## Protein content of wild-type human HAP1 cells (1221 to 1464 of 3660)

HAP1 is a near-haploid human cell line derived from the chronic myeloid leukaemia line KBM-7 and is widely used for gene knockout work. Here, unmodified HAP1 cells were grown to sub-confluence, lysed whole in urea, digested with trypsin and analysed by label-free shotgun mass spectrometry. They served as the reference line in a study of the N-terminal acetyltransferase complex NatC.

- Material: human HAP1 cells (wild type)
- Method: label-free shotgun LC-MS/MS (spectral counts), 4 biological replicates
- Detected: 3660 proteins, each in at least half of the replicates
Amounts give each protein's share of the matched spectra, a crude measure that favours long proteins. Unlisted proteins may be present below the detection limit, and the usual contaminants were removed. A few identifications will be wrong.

1221. AURKB | 0.022%
1222. PBDC1 | 0.022%
1223. RAP1BL/RAP1B | 0.022%
1224. TXLNA | 0.022%
1225. COX5B | 0.021%
1226. AP2A2 | 0.021%
1227. MOV10 | 0.021%
1228. GTF3C2 | 0.021%
1229. RPL14 | 0.021%
1230. ABHD10 | 0.021%
1231. NDUFV2 | 0.021%
1232. HECTD1 | 0.021%
1233. ALDH3A2 | 0.021%
1234. HEXB | 0.021%
1235. ATP2B1 | 0.021%
1236. STT3B | 0.021%
1237. ACOT7 | 0.021%
1238. TIMM23/TIMM23B | 0.021%
1239. ADPGK | 0.021%
1240. SOAT1 | 0.021%
1241. SLC38A5 | 0.021%
1242. MRPL37 | 0.021%
1243. SRSF2 | 0.021%
1244. SMARCB1 | 0.021%
1245. USP10 | 0.021%
1246. POFUT1 | 0.021%
1247. PLCB3 | 0.021%
1248. TIMMDC1 | 0.021%
1249. RDH11 | 0.021%
1250. ATP5F1D | 0.021%
1251. FAM98B | 0.021%
1252. MAT2B | 0.021%
1253. ERLIN2 | 0.021%
1254. RRS1 | 0.021%
1255. WDR82 | 0.021%
1256. CNPY2 | 0.021%
1257. PTPRF | 0.021%
1258. RNPS1 | 0.021%
1259. ZC3H11B/ZC3H11A | 0.021%
1260. NAMPT | 0.021%
1261. DHX36 | 0.021%
1262. TUBG1/TUBG2 | 0.021%
1263. PYGL | 0.021%
1264. TIA1 | 0.021%
1265. SAMD1 | 0.021%
1266. MYEF2 | 0.021%
1267. CDC73 | 0.021%
1268. CPSF2 | 0.021%
1269. TP53BP1 | 0.021%
1270. HEXA | 0.021%
1271. PBRM1 | 0.021%
1272. NUTF2 | 0.021%
1273. EIF5 | 0.021%
1274. ILVBL | 0.021%
1275. TXNDC12 | 0.021%
1276. RDX | 0.021%
1277. DHX8 | 0.021%
1278. ASNS | 0.021%
1279. TXNRD2 | 0.021%
1280. SSBP1 | 0.021%
1281. HAT1 | 0.021%
1282. NAA10/NAA11 | 0.021%
1283. SLC4A8/SLC4A10/SLC4A7 | 0.021%
1284. PCYOX1 | 0.02%, found in 3 of 4
1285. DIABLO | 0.02%
1286. POLR1C | 0.02%
1287. EDC3 | 0.02%
1288. SPTLC1 | 0.02%
1289. EHMT2 | 0.02%
1290. RSU1 | 0.02%
1291. BCAP31 | 0.02%
1292. ATXN2L | 0.02%
1293. SAP18 | 0.02%
1294. GOLPH3 | 0.02%
1295. GET3 | 0.02%
1296. TSFM | 0.02%
1297. RPS26/RPS26P11 | 0.02%
1298. RBM12B | 0.02%
1299. ACADSB | 0.02%
1300. GATAD2B | 0.02%
1301. COMTD1 | 0.02%
1302. CDK12 | 0.02%
1303. SMARCA1 | 0.02%
1304. F11R | 0.02%
1305. AASS | 0.02%
1306. SRBD1 | 0.02%
1307. PON2 | 0.02%
1308. HLTF | 0.02%
1309. BLMH | 0.02%
1310. BYSL | 0.02%
1311. ABCD3 | 0.02%
1312. DHX38 | 0.02%
1313. EPB41L4B/EPB41L5 | 0.02%
1314. TRIM24 | 0.02%
1315. CHAF1B | 0.02%
1316. TMED2 | 0.02%
1317. EXOSC2 | 0.02%
1318. SEPHS1 | 0.02%
1319. SACM1L | 0.02%
1320. KIAA2013 | 0.02%
1321. TSPO | 0.02%
1322. ALDH1A2 | 0.02%
1323. CCDC47 | 0.02%
1324. PSPC1 | 0.02%
1325. SMARCD2 | 0.02%
1326. GK/GK3 | 0.02%
1327. MTX1 | 0.02%
1328. ELOC | 0.02%
1329. IGF2BP2 | 0.02%
1330. TSR1 | 0.02%
1331. DCUN1D5 | 0.02%
1332. PRP4K | 0.02%
1333. PDCD5 | 0.02%
1334. UCK2 | 0.02%
1335. ARL8B | 0.02%
1336. RPS24 | 0.02%
1337. DCAF13 | 0.02%
1338. UBE2T | 0.02%
1339. DDX54 | 0.02%
1340. PRC1 | 0.02%
1341. PBK | 0.02%
1342. AKAP8 | 0.02%
1343. RAB3GAP2 | 0.019%
1344. SATB1 | 0.019%
1345. EXOSC3 | 0.019%
1346. EIF4E1B/EIF4E | 0.019%
1347. CHAF1A | 0.019%
1348. APMAP | 0.019%
1349. STRBP | 0.019%
1350. NME1 | 0.019%
1351. DDX49 | 0.019%
1352. UBQLN3/UBQLN4 | 0.019%
1353. BTF3L4 | 0.019%
1354. UBE2O | 0.019%
1355. CBX5 | 0.019%
1356. PPP1CB | 0.019%
1357. OGA | 0.019%
1358. APEH | 0.019%
1359. HAX1 | 0.019%
1360. MRPS9 | 0.019%
1361. ZCCHC8 | 0.019%
1362. TRIP12 | 0.019%
1363. TM9SF3 | 0.019%
1364. PGRMC2 | 0.019%
1365. HSPBP1 | 0.019%
1366. TRRAP | 0.019%
1367. TMX1 | 0.019%
1368. NAE1 | 0.019%
1369. MTA1 | 0.019%
1370. ACADM | 0.019%
1371. UTP3 | 0.019%
1372. MRPS2 | 0.019%
1373. NXF1 | 0.019%
1374. LSM8 | 0.019%
1375. NUP43 | 0.019%
1376. GNA14/GNA11 | 0.019%
1377. NAP1L4 | 0.019%
1378. TPM1 | 0.019%
1379. CBX3 | 0.019%
1380. CARM1 | 0.019%
1381. AP1G1 | 0.019%
1382. DDTL/DDT | 0.019%
1383. PPID | 0.019%
1384. TRMT1L | 0.019%
1385. SUCLG1 | 0.019%
1386. MAK16 | 0.019%
1387. DIMT1 | 0.019%
1388. IFI30 | 0.019%
1389. LSM2 | 0.019%
1390. MRTO4 | 0.019%
1391. LRPAP1 | 0.019%
1392. SMARCE1 | 0.019%
1393. COX4I1 | 0.019%
1394. DNAJA3 | 0.019%
1395. COA7 | 0.019%
1396. EDC4 | 0.019%
1397. MBD3 | 0.019%
1398. NHERF1 | 0.019%
1399. ADGRE5 | 0.019%
1400. FYN/YES1/HCK | 0.019%
1401. RNF20 | 0.019%
1402. DNAJC11 | 0.019%
1403. GPAT3 | 0.019%
1404. EWSR1 | 0.019%
1405. EXOSC4 | 0.019%
1406. ZNF207 | 0.019%
1407. MMUT | 0.019%
1408. NIPBL | 0.019%
1409. MGST1 | 0.019%
1410. CHD3 | 0.019%
1411. RECQL | 0.019%
1412. ZC3HAV1 | 0.019%
1413. GORASP2 | 0.019%
1414. MON2 | 0.019%
1415. RALA | 0.019%
1416. NUDT5 | 0.019%
1417. TNPO2 | 0.019%
1418. PNO1 | 0.019%
1419. SEC23B | 0.019%
1420. RBM34 | 0.019%
1421. RNPEP | 0.018%
1422. PEPD | 0.018%
1423. ATP1B3 | 0.018%
1424. PPIL4 | 0.018%
1425. TCF25 | 0.018%
1426. GRPEL1 | 0.018%
1427. FKBP10 | 0.018%
1428. GATAD2A | 0.018%
1429. SYAP1 | 0.018%
1430. SGTA | 0.018%
1431. RFC3 | 0.018%
1432. USP15 | 0.018%
1433. COPS3 | 0.018%
1434. COLGALT1 | 0.018%
1435. RPL28 | 0.018%
1436. FAF2 | 0.018%
1437. AIMP1 | 0.018%
1438. AASDHPPT | 0.018%
1439. TPM3 | 0.018%
1440. TXN2 | 0.018%
1441. NDC1 | 0.018%
1442. MAGED2 | 0.018%
1443. MAGOHB | 0.018%
1444. HIGD1C/HIGD1A | 0.018%
1445. TRA2A | 0.018%
1446. STOM | 0.018%
1447. MGST3 | 0.018%
1448. DHX16 | 0.018%
1449. CHTOP | 0.018%
1450. KIF2C | 0.018%
1451. FIP1L1 | 0.018%
1452. DSP | 0.017%
1453. DSTN | 0.017%
1454. MANF | 0.017%
1455. PPP5C | 0.017%
1456. HLA-C/HLA-F | 0.017%
1457. RPRD1B | 0.017%
1458. FXR2 | 0.017%, found in 3 of 4
1459. MT-CO1 | 0.017%
1460. SERPINB6 | 0.017%
1461. RAB21 | 0.017%
1462. NACA | 0.017%
1463. CWC22 | 0.017%
1464. SMNDC1 | 0.017%